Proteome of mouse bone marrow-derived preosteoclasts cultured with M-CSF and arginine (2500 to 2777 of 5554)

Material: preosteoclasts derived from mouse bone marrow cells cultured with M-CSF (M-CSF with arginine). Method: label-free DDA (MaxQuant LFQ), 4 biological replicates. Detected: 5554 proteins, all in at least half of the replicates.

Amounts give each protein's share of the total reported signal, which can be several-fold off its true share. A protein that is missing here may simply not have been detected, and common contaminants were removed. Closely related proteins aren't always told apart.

rank	symbol	protein name	share (ppm)	detected in
2500	B4galnt1	Beta-1,4 N-acetylgalactosaminyltransferase 1	46	4/4
2501	Ppa2	Inorganic pyrophosphatase 2, mitochondrial	46	4/4
2502	Lrrc25	Leucine-rich repeat-containing protein 25	46	4/4
2503	Tomm5	Mitochondrial import receptor subunit TOM5 homolog	46	4/4
2504	Plod3	Multifunctional procollagen lysine hydroxylase and glycosyltransferase LH3	46	4/4
2505	Pik3ap1	Phosphoinositide 3-kinase adapter protein 1	46	4/4
2506	Pggt1b	Geranylgeranyl transferase type-1 subunit beta	46	4/4
2507	Ndufa5	NADH dehydrogenase [ubiquinone] 1 alpha subcomplex subunit 5	46	4/4
2508	Rab3d	Ras-related protein Rab-3D	46	4/4
2509	Wdr48	WD repeat-containing protein 48	46	4/4
2510	Map4k4	Mitogen-activated protein kinase kinase kinase kinase 4	45	4/4
2511	Pip5k1c	Phosphatidylinositol 4-phosphate 5-kinase type-1 gamma	45	4/4
2512	Eif6	Eukaryotic translation initiation factor 6	45	4/4
2513	Zcchc8	Zinc finger CCHC domain-containing protein 8	45	4/4
2514	Hnrnpdl	Heterogeneous nuclear ribonucleoprotein D-like	45	4/4
2515	Pcyt2	Ethanolamine-phosphate cytidylyltransferase	45	4/4
2516	Strn3	Striatin-3	45	4/4
2517	Arhgap10	Rho GTPase-activating protein 10	45	4/4
2518	Slc38a10	Solute carrier family 38 member 10	45	4/4
2519	Abcd3	ATP-binding cassette sub-family D member 3	45	4/4
2520	Nfxl1	Nuclear transcription factor, X-box binding-like 1	45	4/4
2521	Phpt1	14 kDa phosphohistidine phosphatase	45	4/4
2522	Prorsd1	Prolyl-tRNA synthetase associated domain-containing protein 1	45	4/4
2523	Fgr	Tyrosine-protein kinase Fgr	45	4/4
2524	Pip4k2b	Phosphatidylinositol 5-phosphate 4-kinase type-2 beta	45	4/4
2525	G3bp2	Ras GTPase-activating protein-binding protein 2	45	4/4
2526	Cltb	Clathrin light chain B	45	4/4
2527	Pid1	PTB-containing, cubilin and LRP1-interacting protein	45	4/4
2528	Trappc13	Trafficking protein particle complex subunit 13	45	4/4
2529	Iqsec1	IQ motif and SEC7 domain-containing protein 1	45	4/4
2530	Ndufb5	NADH dehydrogenase [ubiquinone] 1 beta subcomplex subunit 5, mitochondrial	45	4/4
2531	Snx4	Sorting nexin-4	45	4/4
2532	Tep1	Telomerase protein component 1	45	4/4
2533	Hint2	Adenosine 5'-monophosphoramidase HINT2	45	4/4
2534	Son	Protein SON	45	4/4
2535	Ndufs7	NADH dehydrogenase [ubiquinone] iron-sulfur protein 7, mitochondrial	45	4/4
2536	Cfp	Properdin	45	4/4
2537	Ly6c2	Lymphocyte antigen 6C2	44	4/4
2538	Ccdc6	Coiled-coil domain-containing protein 6	44	4/4
2539	Prrc1	Protein PRRC1	44	4/4
2540	Slc15a4	Solute carrier family 15 member 4	44	4/4
2541	Slc35b2	Adenosine 3'-phospho 5'-phosphosulfate transporter 1	44	4/4
2542	Tifa	TRAF-interacting protein with FHA domain-containing protein A	44	4/4
2543	Atxn10	Ataxin-10	44	4/4
2544	Add1	Alpha-adducin	44	4/4
2545	Hspg2	Basement membrane-specific heparan sulfate proteoglycan core protein	44	4/4
2546	Tuba1c	Tubulin alpha-1C chain	44	4/4
2547	Fhl3	Four and a half LIM domains protein 3	44	4/4
2548	Pfkfb4	6-phosphofructo-2-kinase/fructose-2,6-bisphosphatase 4	44	4/4
2549	Tfam	Transcription factor A, mitochondrial	44	4/4
2550	Cyp51a1	Lanosterol 14-alpha demethylase	44	4/4
2551	Strip1	Striatin-interacting protein 1	44	4/4
2552	Nudt5	ADP-sugar pyrophosphatase	44	4/4
2553	Ergic1	Endoplasmic reticulum-Golgi intermediate compartment protein 1	44	4/4
2554	Aldh7a1	Alpha-aminoadipic semialdehyde dehydrogenase	44	4/4
2555	Nlrx1	NLR family member X1	44	4/4
2556	Ppwd1	Peptidylprolyl isomerase domain and WD repeat-containing protein 1	44	4/4
2557	Abhd14b	Putative protein-lysine deacylase ABHD14B	44	4/4
2558	Yme1l1	ATP-dependent zinc metalloprotease YME1L1	44	4/4
2559	Ahnak2		44	4/4
2560	Snrpe	Small nuclear ribonucleoprotein E	44	3/4
2561	Ufsp2	Ufm1-specific protease 2	44	4/4
2562	Csad	Cysteine sulfinic acid decarboxylase	44	4/4
2563	Polr2c	DNA-directed RNA polymerase II subunit RPB3	43	4/4
2564	Cd74	H-2 class II histocompatibility antigen gamma chain	43	4/4
2565	Stub1	E3 ubiquitin-protein ligase CHIP	43	4/4
2566	Fn3krp	Ketosamine-3-kinase	43	4/4
2567	Pla2g7	Platelet-activating factor acetylhydrolase	43	4/4
2568	Actr10	Actin-related protein 10	43	4/4
2569	Emc2	ER membrane protein complex subunit 2	43	4/4
2570	Cstf2t	Cleavage stimulation factor subunit 2 tau variant	43	4/4
2571	Cyp4v2	Cytochrome P450 4V2	43	4/4
2572	Igbp1	Immunoglobulin-binding protein 1	43	4/4
2573	Ech1	Delta(3,5)-Delta(2,4)-dienoyl-CoA isomerase, mitochondrial	43	4/4
2574	Babam1	BRISC and BRCA1-A complex member 1	43	4/4
2575	Eif4a2	Eukaryotic initiation factor 4A-II	43	4/4
2576	Dock5	Dedicator of cytokinesis protein 5	43	4/4
2577	Faf1	FAS-associated factor 1	43	4/4
2578	Ctcf	Transcriptional repressor CTCF	43	4/4
2579	Eif4g3	Eukaryotic translation initiation factor 4 gamma 3	43	4/4
2580	Bles03	UPF0696 protein C11orf68 homolog	43	4/4
2581	Man1c1	alpha-1,2-Mannosidase	43	4/4
2582	Gabarapl1	Gamma-aminobutyric acid receptor-associated protein-like 1	43	4/4
2583	Stk3	Serine/threonine-protein kinase 3	43	4/4
2584	Ube2o	(E3-independent) E2 ubiquitin-conjugating enzyme UBE2O	43	4/4
2585	Dcaf7	DDB1- and CUL4-associated factor 7	43	4/4
2586	Ppm1f	Protein phosphatase 1F	42	4/4
2587	Trmt2a	tRNA (uracil-5-)-methyltransferase homolog A	42	4/4
2588	Cd200r1	Cell surface glycoprotein CD200 receptor 1	42	4/4
2589	Wdr46	WD repeat-containing protein 46	42	4/4
2590	Vps25	Vacuolar protein-sorting-associated protein 25	42	4/4
2591	Far1	Fatty acyl-CoA reductase 1	42	4/4
2592	Eif2b1	Translation initiation factor eIF2B subunit alpha	42	4/4
2593	Nelfb	Negative elongation factor B	42	4/4
2594	Tmem106a	Transmembrane protein 106A	42	4/4
2595	Ddx41	Probable ATP-dependent RNA helicase DDX41	42	4/4
2596	RtcA	RNA 3'-terminal phosphate cyclase	42	4/4
2597	Usp48	Ubiquitin carboxyl-terminal hydrolase 48	42	4/4
2598	Inpp1	Inositol polyphosphate 1-phosphatase	42	4/4
2599	Rsl1d1	Ribosomal L1 domain-containing protein 1	42	4/4
2600	Srrm1	Serine/arginine repetitive matrix protein 1	42	4/4
2601	Arpc5l	Actin-related protein 2/3 complex subunit 5-like protein	42	4/4
2602	Pdap1	28 kDa heat- and acid-stable phosphoprotein	42	4/4
2603	Prim2	DNA primase large subunit	42	4/4
2604	Wdr12	Ribosome biogenesis protein WDR12	41	4/4
2605	Sf3b5	Splicing factor 3B subunit 5	41	4/4
2606	Vps13a	Intermembrane lipid transfer protein VPS13A	41	4/4
2607	Bclaf1	Bcl-2-associated transcription factor 1	41	4/4
2608	Xpo5	Exportin-5	41	4/4
2609	Mndal	Myeloid cell nuclear differentiation antigen-like protein	41	4/4
2610	Arfgef1	Brefeldin A-inhibited guanine nucleotide-exchange protein 1	41	4/4
2611	Usp19	Ubiquitin carboxyl-terminal hydrolase 19	41	4/4
2612	Prrc2c	Protein PRRC2C	41	4/4
2613	Ccdc25	Coiled-coil domain-containing protein 25	41	4/4
2614	Agk	Acylglycerol kinase, mitochondrial	41	4/4
2615	Rabep1	Rab GTPase-binding effector protein 1	41	4/4
2616	Spcs1	Signal peptidase complex subunit 1	41	4/4
2617	Cdk1	Cyclin-dependent kinase 1	41	4/4
2618	Psmg1	Proteasome assembly chaperone 1	41	4/4
2619	Dpp4	Dipeptidyl peptidase 4	41	4/4
2620	Tmbim6	Bax inhibitor 1	41	4/4
2621	Nfu1	NFU1 iron-sulfur cluster scaffold homolog, mitochondrial	41	4/4
2622	Rabep2	Rab GTPase-binding effector protein 2	41	4/4
2623	Kgd4	Alpha-ketoglutarate dehydrogenase component 4	41	4/4
2624	Cyp4f3	Cytochrome P450 4F3	41	4/4
2625	Nrbp1	Nuclear receptor-binding protein	41	4/4
2626	Tiprl	TIP41-like protein	41	4/4
2627	Hmgcs1	Hydroxymethylglutaryl-CoA synthase, cytoplasmic	41	4/4
2628	Pgam5	Serine/threonine-protein phosphatase PGAM5, mitochondrial	41	4/4
2629	Washc1	WASH complex subunit 1	41	4/4
2630	Atg3	Ubiquitin-like-conjugating enzyme ATG3	41	4/4
2631	Acss2	Acetyl-coenzyme A synthetase, cytoplasmic	41	4/4
2632	Tor4a	Torsin-4A	41	4/4
2633	Ociad1	OCIA domain-containing protein 1	41	4/4
2634	Plxnc1	Plexin-C1	41	4/4
2635	Armcx3	Armadillo repeat-containing X-linked protein 3	41	4/4
2636	Eefsec	Selenocysteine-specific elongation factor	41	4/4
2637	Aak1	AP2-associated protein kinase 1	41	4/4
2638	Otulin	Ubiquitin thioesterase otulin	41	4/4
2639	Uvrag	UV radiation resistance-associated protein	41	4/4
2640	Ep300	Histone acetyltransferase p300	41	4/4
2641	Ralgapb	Ral GTPase-activating protein subunit beta	40	4/4
2642	Kyat3	Kynurenine--oxoglutarate transaminase 3	40	4/4
2643	Clpx	ATP-dependent clpX-like chaperone, mitochondrial	40	4/4
2644	Rpa3	Replication protein A 14 kDa subunit	40	4/4
2645	Edc3	Enhancer of mRNA-decapping protein 3	40	4/4
2646	Snx30	Sorting nexin-30	40	4/4
2647	Mgat2	Alpha-1,6-mannosyl-glycoprotein 2-beta-N-acetylglucosaminyltransferase	40	4/4
2648	Slc25a22	Mitochondrial glutamate carrier 1	40	4/4
2649	Atp13a2	Polyamine-transporting ATPase 13A2	40	4/4
2650	Inf2	Inverted formin-2	40	4/4
2651	Rfc4	Replication factor C subunit 4	40	4/4
2652	Pgghg	Protein-glucosylgalactosylhydroxylysine glucosidase	40	4/4
2653	Trappc1	Trafficking protein particle complex subunit 1	40	4/4
2654	Sf3b6	Splicing factor 3B subunit 6	40	4/4
2655	Tlr8	Toll-like receptor 8	40	4/4
2656	Atp7a	Copper-transporting ATPase 1	40	4/4
2657	Ppp4r1	Serine/threonine-protein phosphatase 4 regulatory subunit 1	40	4/4
2658	Ap3s1	AP-3 complex subunit sigma-1	40	4/4
2659	Trappc4	Trafficking protein particle complex subunit 4	40	4/4
2660	Bcas2	Pre-mRNA-splicing factor SPF27	40	4/4
2661	Fabp3	Fatty acid-binding protein, heart	40	4/4
2662	Elac2	Zinc phosphodiesterase ELAC protein 2	40	4/4
2663	Rnps1	RNA-binding protein with serine-rich domain 1	40	4/4
2664	S100a1	Protein S100-A1	40	4/4
2665	Sms	Spermine synthase	40	4/4
2666	Nit1	Deaminated glutathione amidase	40	4/4
2667	Myadm	Myeloid-associated differentiation marker	40	4/4
2668	Pef1	Peflin	40	4/4
2669	Pik3c2a	Phosphatidylinositol 4-phosphate 3-kinase C2 domain-containing subunit alpha	40	4/4
2670	Jpt2	Jupiter microtubule associated homolog 2	39	4/4
2671	Ints4	Integrator complex subunit 4	39	4/4
2672	Rpp30	Ribonuclease P protein subunit p30	39	4/4
2673	Necap2	Adaptin ear-binding coat-associated protein 2	39	4/4
2674	Mrps15	Small ribosomal subunit protein uS15m	39	4/4
2675	Mccc2	Methylcrotonoyl-CoA carboxylase beta chain, mitochondrial	39	4/4
2676	Rnf114	E3 ubiquitin-protein ligase RNF114	39	4/4
2677	Ppp2r5c	Serine/threonine-protein phosphatase 2A 56 kDa regulatory subunit gamma isoform	39	4/4
2678	Hfe	Hereditary hemochromatosis protein homolog	39	4/4
2679	Alg2	Alpha-1,3/1,6-mannosyltransferase ALG2	39	4/4
2680	Czib	CXXC motif containing zinc binding protein	39	4/4
2681	Keap1	Kelch-like ECH-associated protein 1	39	4/4
2682	Bst2	Bone marrow stromal antigen 2	39	4/4
2683	Prkab1	5'-AMP-activated protein kinase subunit beta-1	39	4/4
2684	Crnkl1	Crooked neck-like protein 1	39	4/4
2685	Gosr2	Golgi SNAP receptor complex member 2	39	4/4
2686	Ssbp1	Single-stranded DNA-binding protein, mitochondrial	39	4/4
2687	Impa2	Inositol monophosphatase 2	39	4/4
2688	Sap18	Histone deacetylase complex subunit SAP18	39	4/4
2689	Pnpla7	Patatin-like phospholipase domain-containing protein 7	39	4/4
2690	Stap1	Signal-transducing adaptor protein 1	39	4/4
2691	Casp6	Caspase-6	39	4/4
2692	Tbl3	Transducin beta-like protein 3	39	4/4
2693	Dnase1l1	Deoxyribonuclease-1-like 1	39	4/4
2694	Aqp1	Aquaporin-1	39	4/4
2695	Poglut1	Protein O-glucosyltransferase 1	39	4/4
2696	Ddx18	ATP-dependent RNA helicase DDX18	39	4/4
2697	Rab5b	Ras-related protein Rab-5B	39	4/4
2698	Hspa14	Heat shock 70 kDa protein 14	39	4/4
2699	Kif3b	Kinesin-like protein KIF3B	39	4/4
2700	Taf15	TAF15 RNA polymerase II, TATA box binding protein (TBP)-associated factor	39	3/4
2701	Eral1	GTPase Era, mitochondrial	39	2/4
2702	Serinc3	Serine incorporator 3	39	4/4
2703	Pls3	Plastin-3	38	4/4
2704	Cbx1	Chromobox protein homolog 1	38	4/4
2705	Ctbs	Di-N-acetylchitobiase	38	4/4
2706	Oga	Protein O-GlcNAcase	38	4/4
2707	Syne3	Nesprin-3	38	4/4
2708	Myl12a	Myosin, light chain 12A, regulatory, non-sarcomeric	38	4/4
2709	Slc9a9	Sodium/hydrogen exchanger 9	38	4/4
2710	Plekhm1	Pleckstrin homology domain-containing family M member 1	38	4/4
2711	Fcgr3	Fc receptor, IgG, low affinity III	38	4/4
2712	Cdc40	Pre-mRNA-processing factor 17	38	4/4
2713	Col1a2	Collagen alpha-2(I) chain	38	4/4
2714	B4galt1	Beta-1,4-galactosyltransferase 1	38	4/4
2715	Cdc42bpb	Serine/threonine-protein kinase MRCK beta	38	4/4
2716	Gtf2f1	General transcription factor IIF subunit 1	38	4/4
2717	Ogfr	Opioid growth factor receptor	38	4/4
2718	Mrto4	mRNA turnover protein 4 homolog	38	4/4
2719	Ssu72	RNA polymerase II subunit A C-terminal domain phosphatase SSU72	38	4/4
2720	Raf1	RAF proto-oncogene serine/threonine-protein kinase	38	4/4
2721	Rrp12	RRP12-like protein	38	4/4
2722	Tomm22	Mitochondrial import receptor subunit TOM22 homolog	38	4/4
2723	Dazap1	DAZ-associated protein 1	38	4/4
2724	Sphk2	Sphingosine kinase 2	38	4/4
2725	Celf1	CUGBP Elav-like family member 1	38	4/4
2726	Polr2h	DNA-directed RNA polymerases I, II, and III subunit RPABC3	38	4/4
2727	Eed	Polycomb protein EED	38	4/4
2728	Rab3il1	Guanine nucleotide exchange factor for Rab-3A	38	4/4
2729	Helb	DNA helicase B	38	4/4
2730	Polr2g	DNA-directed RNA polymerase II subunit RPB7	38	4/4
2731	Rbm47	RNA-binding protein 47	38	4/4
2732	Mknk1	MAP kinase-interacting serine/threonine-protein kinase 1	38	4/4
2733	Sarnp	SAP domain-containing ribonucleoprotein	38	4/4
2734	Tecpr1	Tectonin beta-propeller repeat-containing protein 1	38	4/4
2735	Lars2	Probable leucine--tRNA ligase, mitochondrial	38	4/4
2736	Cpped1	Serine/threonine-protein phosphatase CPPED1	38	4/4
2737	Clns1a	Methylosome subunit pICln	38	4/4
2738	Zc3hav1l	Zinc finger CCCH-type antiviral protein 1-like	38	4/4
2739	Mcl1	Induced myeloid leukemia cell differentiation protein Mcl-1 homolog	38	4/4
2740	Arid1a	AT-rich interactive domain-containing protein 1A	37	4/4
2741	Plcl2	Inactive phospholipase C-like protein 2	37	4/4
2742	Stam2	Signal transducing adapter molecule 2	37	4/4
2743	Hdac2	Histone deacetylase 2	37	4/4
2744	Cnpy4	Protein canopy homolog 4	37	4/4
2745	Ubl5	Ubiquitin-like protein 5	37	4/4
2746	Sppl2a	Signal peptide peptidase-like 2A	37	4/4
2747	Ebp	3-beta-hydroxysteroid-Delta(8),Delta(7)-isomerase	37	4/4
2748	Gid8	Glucose-induced degradation protein 8 homolog	37	4/4
2749	Pdpr	Pyruvate dehydrogenase phosphatase regulatory subunit, mitochondrial	37	4/4
2750	Hat1	Histone acetyltransferase type B catalytic subunit	37	4/4
2751	Plscr3	Phospholipid scramblase 3	37	4/4
2752	Exosc10	Exosome complex component 10	37	4/4
2753	Acyp1	Acylphosphatase-1	37	4/4
2754	Gcat	2-amino-3-ketobutyrate coenzyme A ligase, mitochondrial	37	4/4
2755	Mrps27	Small ribosomal subunit protein mS27	37	4/4
2756	Ldah	Lipid droplet-associated hydrolase	37	4/4
2757	Ndufs8	NADH dehydrogenase [ubiquinone] iron-sulfur protein 8, mitochondrial	37	4/4
2758	Aamp	Angio-associated migratory cell protein	37	4/4
2759	Actr1b	Beta-centractin	37	4/4
2760	Cstf1	Cleavage stimulation factor subunit 1	37	4/4
2761	Lrrc57	Leucine-rich repeat-containing protein 57	37	4/4
2762	Rbm15	RNA-binding protein 15	37	4/4
2763	Ash2l	Set1/Ash2 histone methyltransferase complex subunit ASH2	37	4/4
2764	Trappc9	Trafficking protein particle complex subunit 9	37	4/4
2765	Septin6	Septin-6	37	4/4
2766	Pctp	Phosphatidylcholine transfer protein	37	4/4
2767	Mavs	Mitochondrial antiviral-signaling protein	37	4/4
2768	Padi2	Protein-arginine deiminase type-2	37	4/4
2769	Rab7b	Ras-related protein Rab-7b	37	4/4
2770	Mrpl19	Large ribosomal subunit protein bL19m	37	4/4
2771	Tex264	Testis-expressed protein 264 homolog	37	4/4
2772	Nck1	SH2/SH3 adapter protein Nck1	37	4/4
2773	Prps1l1	ribose-phosphate diphosphokinase	37	4/4
2774	Acy1	Aminoacylase-1	37	4/4
2775	Aifm2	Ferroptosis suppressor protein 1	37	4/4
2776	Ocrl	Inositol polyphosphate 5-phosphatase OCRL	36	4/4
2777	Hspa13	Heat shock 70 kDa protein 13	36	4/4